Protein content of human PC-3 prostate cancer cells (1 to 135 of 7580)

PC-3 is a prostate cancer cell line derived from a bone metastasis. It does not depend on androgens and has some neuroendocrine-like features. These cells were grown in standard serum-containing medium without drug treatment, and total cellular protein was measured by label-free data-independent acquisition mass spectrometry.

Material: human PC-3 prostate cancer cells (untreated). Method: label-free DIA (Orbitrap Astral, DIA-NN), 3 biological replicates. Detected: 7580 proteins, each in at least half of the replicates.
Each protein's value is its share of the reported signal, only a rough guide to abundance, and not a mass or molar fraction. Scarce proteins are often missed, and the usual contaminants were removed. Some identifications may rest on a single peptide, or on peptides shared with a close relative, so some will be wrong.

{"rank": 1, "gene_name": "H2AX", "name": "Histone H2AX", "amount (%)": 1.8}
{"rank": 2, "gene_name": "H2BC12/H2BC11/H2BC17/…", "name": "Histone H2B type 1-K", "amount (%)": 1.7}
{"rank": 3, "gene_name": "ACTA2/ACTG2/ACTC1/…", "name": "Actin, aortic smooth muscle", "amount (%)": 1.7}
{"rank": 4, "gene_name": "ACTB/ACTG1", "name": "Actin, cytoplasmic 1", "amount (%)": 1.1}
{"rank": 5, "gene_name": "GAPDH", "name": "Glyceraldehyde-3-phosphate dehydrogenase", "amount (%)": 1}
{"rank": 6, "gene_name": "HSP90AA1/HSP90AB1/HSP90AA2P/…", "name": "Heat shock protein HSP 90-alpha", "amount (%)": 0.72}
{"rank": 7, "gene_name": "LGALS1", "name": "Galectin-1", "amount (%)": 0.58}
{"rank": 8, "gene_name": "POTEF/ACTB/ACTG1/…", "name": "POTE ankyrin domain family member F", "amount (%)": 0.57}
{"rank": 9, "gene_name": "TUBA3C/TUBA3D/TUBA1B/…", "name": "Tubulin alpha-3C chain", "amount (%)": 0.54}
{"rank": 10, "gene_name": "ENO1", "name": "Alpha-enolase", "amount (%)": 0.53}
{"rank": 11, "gene_name": "HSPE1", "name": "10 kDa heat shock protein, mitochondrial", "amount (%)": 0.49}
{"rank": 12, "gene_name": "ANXA2/ANXA2P2", "name": "Annexin A2", "amount (%)": 0.47}
{"rank": 13, "gene_name": "H3C1/H3-3A/H3-4/…", "name": "Histone H3.1", "amount (%)": 0.46}
{"rank": 14, "gene_name": "ALDOA", "name": "Fructose-bisphosphate aldolase A", "amount (%)": 0.46}
{"rank": 15, "gene_name": "NME1", "name": "Nucleoside diphosphate kinase A", "amount (%)": 0.45}
{"rank": 16, "gene_name": "H4C1", "name": "Histone H4", "amount (%)": 0.44}
{"rank": 17, "gene_name": "UBB/UBC/RPS27A/…", "name": "Polyubiquitin-B", "amount (%)": 0.43}
{"rank": 18, "gene_name": "PGK1", "name": "Phosphoglycerate kinase 1", "amount (%)": 0.42}
{"rank": 19, "gene_name": "SFN", "name": "14-3-3 protein sigma", "amount (%)": 0.41}
{"rank": 20, "gene_name": "S100A6", "name": "Protein S100-A6", "amount (%)": 0.41}
{"rank": 21, "gene_name": "PKM", "name": "Pyruvate kinase PKM", "amount (%)": 0.4}
{"rank": 22, "gene_name": "ENO2", "name": "Gamma-enolase", "amount (%)": 0.4}
{"rank": 23, "gene_name": "LDHA", "name": "L-lactate dehydrogenase A chain", "amount (%)": 0.39}
{"rank": 24, "gene_name": "AHNAK", "name": "Neuroblast differentiation-associated protein AHNAK", "amount (%)": 0.39}
{"rank": 25, "gene_name": "PRDX1", "name": "Peroxiredoxin-1", "amount (%)": 0.38}
{"rank": 26, "gene_name": "HNRNPC", "name": "Heterogeneous nuclear ribonucleoproteins C1/C2", "amount (%)": 0.35}
{"rank": 27, "gene_name": "VIM", "name": "Vimentin", "amount (%)": 0.35}
{"rank": 28, "gene_name": "TRAP1", "name": "Heat shock protein 75 kDa, mitochondrial", "amount (%)": 0.34}
{"rank": 29, "gene_name": "FABP5", "name": "Fatty acid-binding protein 5", "amount (%)": 0.33}
{"rank": 30, "gene_name": "H2AC4/H2AC11/H2AC7/…", "name": "Histone H2A type 1-B/E", "amount (%)": 0.32}
{"rank": 31, "gene_name": "TMSB4X", "name": "Thymosin beta-4", "amount (%)": 0.3}
{"rank": 32, "gene_name": "TPI1", "name": "Triosephosphate isomerase", "amount (%)": 0.3}
{"rank": 33, "gene_name": "HSPA6/HSPA7", "name": "Heat shock 70 kDa protein 6", "amount (%)": 0.29}
{"rank": 34, "gene_name": "TUBB4A/TUBB/TUBB4B", "name": "Tubulin beta-4A chain", "amount (%)": 0.28}
{"rank": 35, "gene_name": "KRT8", "name": "Keratin, type II cytoskeletal 8", "amount (%)": 0.28}
{"rank": 36, "gene_name": "HSPA1A/HSPA1B", "name": "Heat shock 70 kDa protein 1A", "amount (%)": 0.26}
{"rank": 37, "gene_name": "FASN", "name": "Fatty acid synthase", "amount (%)": 0.26}
{"rank": 38, "gene_name": "PPIA", "name": "Peptidyl-prolyl cis-trans isomerase A", "amount (%)": 0.26}
{"rank": 39, "gene_name": "PFN1", "name": "Profilin-1", "amount (%)": 0.26}
{"rank": 40, "gene_name": "VDAC2", "name": "Non-selective voltage-gated ion channel VDAC2", "amount (%)": 0.25}
{"rank": 41, "gene_name": "PRDX6", "name": "Peroxiredoxin-6", "amount (%)": 0.25}
{"rank": 42, "gene_name": "SLC25A5/SLC25A4/SLC25A6/…", "name": "ADP/ATP translocase 2", "amount (%)": 0.25}
{"rank": 43, "gene_name": "S100A11", "name": "Protein S100-A11", "amount (%)": 0.23}
{"rank": 44, "gene_name": "EIF5A/EIF5A2/EIF5AL1", "name": "Eukaryotic translation initiation factor 5A-1", "amount (%)": 0.23}
{"rank": 45, "gene_name": "ALDOC", "name": "Fructose-bisphosphate aldolase C", "amount (%)": 0.22}
{"rank": 46, "gene_name": "HSPA5", "name": "Endoplasmic reticulum chaperone BiP", "amount (%)": 0.22}
{"rank": 47, "gene_name": "ATP5F1B", "name": "ATP synthase F(1) complex subunit beta, mitochondrial", "amount (%)": 0.22}
{"rank": 48, "gene_name": "HSPB1", "name": "Heat shock protein beta-1", "amount (%)": 0.22}
{"rank": 49, "gene_name": "H1-4/H1-3/H1-2", "name": "Histone H1.4", "amount (%)": 0.21}
{"rank": 50, "gene_name": "PRDX2", "name": "Peroxiredoxin-2", "amount (%)": 0.21}
{"rank": 51, "gene_name": "NEFL", "name": "Neurofilament light polypeptide", "amount (%)": 0.21}
{"rank": 52, "gene_name": "RPS25", "name": "Small ribosomal subunit protein eS25", "amount (%)": 0.21}
{"rank": 53, "gene_name": "XPNPEP3", "name": "Xaa-Pro aminopeptidase 3", "amount (%)": 0.21}
{"rank": 54, "gene_name": "RPL12", "name": "Large ribosomal subunit protein uL11", "amount (%)": 0.21}
{"rank": 55, "gene_name": "PPIF", "name": "Peptidyl-prolyl cis-trans isomerase F, mitochondrial", "amount (%)": 0.21}
{"rank": 56, "gene_name": "HNRNPA1", "name": "Heterogeneous nuclear ribonucleoprotein A1", "amount (%)": 0.2}
{"rank": 57, "gene_name": "RAN", "name": "GTP-binding nuclear protein Ran", "amount (%)": 0.2}
{"rank": 58, "gene_name": "PPA1", "name": "Inorganic pyrophosphatase", "amount (%)": 0.2}
{"rank": 59, "gene_name": "CFL1/CFL2", "name": "Cofilin-1", "amount (%)": 0.2}
{"rank": 60, "gene_name": "RPS20", "name": "Small ribosomal subunit protein uS10", "amount (%)": 0.19}
{"rank": 61, "gene_name": "COX4I1", "name": "Cytochrome c oxidase subunit 4 isoform 1, mitochondrial", "amount (%)": 0.19}
{"rank": 62, "gene_name": "CALR", "name": "Calreticulin", "amount (%)": 0.18}
{"rank": 63, "gene_name": "RPL29", "name": "Large ribosomal subunit protein eL29", "amount (%)": 0.18}
{"rank": 64, "gene_name": "YWHAE", "name": "14-3-3 protein epsilon", "amount (%)": 0.18}
{"rank": 65, "gene_name": "SUGP1", "name": "SURP and G-patch domain-containing protein 1", "amount (%)": 0.17}
{"rank": 66, "gene_name": "YWHAZ", "name": "14-3-3 protein zeta/delta", "amount (%)": 0.17}
{"rank": 67, "gene_name": "PRDX5", "name": "Peroxiredoxin-5, mitochondrial", "amount (%)": 0.17}
{"rank": 68, "gene_name": "CS", "name": "Citrate synthase, mitochondrial", "amount (%)": 0.17}
{"rank": 69, "gene_name": "H2BC11/H2BC17/H2BC3/…", "name": "Histone H2B type 1-J", "amount (%)": 0.17}
{"rank": 70, "gene_name": "ATP5F1A", "name": "ATP synthase F(1) complex subunit alpha, mitochondrial", "amount (%)": 0.17}
{"rank": 71, "gene_name": "TXN", "name": "Thioredoxin", "amount (%)": 0.16}
{"rank": 72, "gene_name": "TUBB4B", "name": "Tubulin beta-4B chain", "amount (%)": 0.16}
{"rank": 73, "gene_name": "EIF4A1/EIF4A2", "name": "Eukaryotic initiation factor 4A-I", "amount (%)": 0.16}
{"rank": 74, "gene_name": "MDH2", "name": "Malate dehydrogenase, mitochondrial", "amount (%)": 0.16}
{"rank": 75, "gene_name": "SLC25A3", "name": "Solute carrier family 25 member 3", "amount (%)": 0.16}
{"rank": 76, "gene_name": "HNRNPK", "name": "Heterogeneous nuclear ribonucleoprotein K", "amount (%)": 0.16}
{"rank": 77, "gene_name": "HSP90B1", "name": "Endoplasmin", "amount (%)": 0.16}
{"rank": 78, "gene_name": "ALCAM", "name": "CD166 antigen", "amount (%)": 0.15}
{"rank": 79, "gene_name": "LMNA", "name": "Prelamin-A/C", "amount (%)": 0.15}
{"rank": 80, "gene_name": "RPS3A", "name": "Small ribosomal subunit protein eS1", "amount (%)": 0.15}
{"rank": 81, "gene_name": "RPLP2", "name": "Large ribosomal subunit protein P2", "amount (%)": 0.15}
{"rank": 82, "gene_name": "NME2/NME2P1", "name": "Nucleoside diphosphate kinase B", "amount (%)": 0.15}
{"rank": 83, "gene_name": "LRRC59", "name": "Leucine-rich repeat-containing protein 59", "amount (%)": 0.15}
{"rank": 84, "gene_name": "PTMA", "name": "Prothymosin alpha", "amount (%)": 0.15}
{"rank": 85, "gene_name": "PDIA3", "name": "Protein disulfide-isomerase A3", "amount (%)": 0.15}
{"rank": 86, "gene_name": "EEF2", "name": "Elongation factor 2", "amount (%)": 0.15}
{"rank": 87, "gene_name": "YWHAB", "name": "14-3-3 protein beta/alpha", "amount (%)": 0.15}
{"rank": 88, "gene_name": "RPLP1", "name": "Large ribosomal subunit protein P1", "amount (%)": 0.15}
{"rank": 89, "gene_name": "ZYX", "name": "Zyxin", "amount (%)": 0.14}
{"rank": 90, "gene_name": "MSN", "name": "Moesin", "amount (%)": 0.14}
{"rank": 91, "gene_name": "RPL27A", "name": "Large ribosomal subunit protein uL15", "amount (%)": 0.14}
{"rank": 92, "gene_name": "RAP1B/RAP1A", "name": "Ras-related protein Rap-1b", "amount (%)": 0.14}
{"rank": 93, "gene_name": "RPL19", "name": "Large ribosomal subunit protein eL19", "amount (%)": 0.14}
{"rank": 94, "gene_name": "H2AC11/H2AC20/H2AC18/…", "name": "Histone H2A type 1", "amount (%)": 0.14}
{"rank": 95, "gene_name": "PGAM1", "name": "Phosphoglycerate mutase 1", "amount (%)": 0.14}
{"rank": 96, "gene_name": "HNRNPAB", "name": "Heterogeneous nuclear ribonucleoprotein A/B", "amount (%)": 0.14}
{"rank": 97, "gene_name": "HSPA9", "name": "Stress-70 protein, mitochondrial", "amount (%)": 0.13}
{"rank": 98, "gene_name": "RPS5", "name": "Small ribosomal subunit protein uS7", "amount (%)": 0.13}
{"rank": 99, "gene_name": "KRT18", "name": "Keratin, type I cytoskeletal 18", "amount (%)": 0.13}
{"rank": 100, "gene_name": "CCT2", "name": "T-complex protein 1 subunit beta", "amount (%)": 0.13}
{"rank": 101, "gene_name": "RPS10/RPS10P5", "name": "Small ribosomal subunit protein eS10", "amount (%)": 0.13}
{"rank": 102, "gene_name": "RPL22", "name": "Large ribosomal subunit protein eL22", "amount (%)": 0.13}
{"rank": 103, "gene_name": "ANXA7", "name": "Annexin A7", "amount (%)": 0.13}
{"rank": 104, "gene_name": "TPM4", "name": "Tropomyosin alpha-4 chain", "amount (%)": 0.13}
{"rank": 105, "gene_name": "RPS11", "name": "Small ribosomal subunit protein uS17", "amount (%)": 0.13}
{"rank": 106, "gene_name": "RPL30", "name": "Large ribosomal subunit protein eL30", "amount (%)": 0.13}
{"rank": 107, "gene_name": "HNRNPU", "name": "Heterogeneous nuclear ribonucleoprotein U", "amount (%)": 0.13}
{"rank": 108, "gene_name": "S100A10", "name": "Protein S100-A10", "amount (%)": 0.13}
{"rank": 109, "gene_name": "CYC1", "name": "Cytochrome c1, heme protein, mitochondrial", "amount (%)": 0.13}
{"rank": 110, "gene_name": "MDH1", "name": "Malate dehydrogenase, cytoplasmic", "amount (%)": 0.13}
{"rank": 111, "gene_name": "VCL", "name": "Vinculin", "amount (%)": 0.13}
{"rank": 112, "gene_name": "PARK7", "name": "Parkinson disease protein 7", "amount (%)": 0.13}
{"rank": 113, "gene_name": "EEF1G", "name": "Elongation factor 1-gamma", "amount (%)": 0.13}
{"rank": 114, "gene_name": "BCAR1", "name": "Breast cancer anti-estrogen resistance protein 1", "amount (%)": 0.12}
{"rank": 115, "gene_name": "TAGLN2", "name": "Transgelin-2", "amount (%)": 0.12}
{"rank": 116, "gene_name": "RPS4X/RPS4Y2", "name": "Small ribosomal subunit protein eS4, X isoform", "amount (%)": 0.12}
{"rank": 117, "gene_name": "EZR/MSN/RDX", "name": "Ezrin", "amount (%)": 0.12}
{"rank": 118, "gene_name": "NEMF", "name": "Ribosome quality control complex subunit NEMF", "amount (%)": 0.12}
{"rank": 119, "gene_name": "STIP1", "name": "Stress-induced-phosphoprotein 1", "amount (%)": 0.12}
{"rank": 120, "gene_name": "UCHL1", "name": "Ubiquitin carboxyl-terminal hydrolase isozyme L1", "amount (%)": 0.12}
{"rank": 121, "gene_name": "SUB1", "name": "Activated RNA polymerase II transcriptional coactivator p15", "amount (%)": 0.12}
{"rank": 122, "gene_name": "GPI", "name": "Glucose-6-phosphate isomerase", "amount (%)": 0.12}
{"rank": 123, "gene_name": "RPS18", "name": "Small ribosomal subunit protein uS13", "amount (%)": 0.11}
{"rank": 124, "gene_name": "RPL11", "name": "Large ribosomal subunit protein uL5", "amount (%)": 0.11}
{"rank": 125, "gene_name": "COTL1", "name": "Coactosin-like protein", "amount (%)": 0.11}
{"rank": 126, "gene_name": "SH3BGRL3", "name": "SH3 domain-binding glutamic acid-rich-like protein 3", "amount (%)": 0.11}
{"rank": 127, "gene_name": "ARF3/ARF1", "name": "ADP-ribosylation factor 3", "amount (%)": 0.11}
{"rank": 128, "gene_name": "ANXA1", "name": "Annexin A1", "amount (%)": 0.11}
{"rank": 129, "gene_name": "RPS2", "name": "Small ribosomal subunit protein uS5", "amount (%)": 0.11}
{"rank": 130, "gene_name": "TKT", "name": "Transketolase", "amount (%)": 0.11}
{"rank": 131, "gene_name": "SETSIP/SET", "name": "Protein SETSIP", "amount (%)": 0.11}
{"rank": 132, "gene_name": "COX5A", "name": "Cytochrome c oxidase subunit 5A, mitochondrial", "amount (%)": 0.11}
{"rank": 133, "gene_name": "RPL17", "name": "Large ribosomal subunit protein uL22", "amount (%)": 0.11}
{"rank": 134, "gene_name": "CALM1/CALM2/CALM3", "name": "Calmodulin-1", "amount (%)": 0.11}
{"rank": 135, "gene_name": "ANXA5", "name": "Annexin A5", "amount (%)": 0.11}

Histones, actins, glycolytic enzymes such as GAPDH, enolase, aldolase and pyruvate kinase, and chaperones of the HSP90 and HSP70 families lead the list, as expected for a proliferating cultured line. Gamma-enolase (ENO2) and neurofilament light chain are prominent, in keeping with the neuroendocrine-like character often described for PC-3. Vimentin sits alongside keratin 8, consistent with a carcinoma line that co-expresses epithelial and mesenchymal filaments.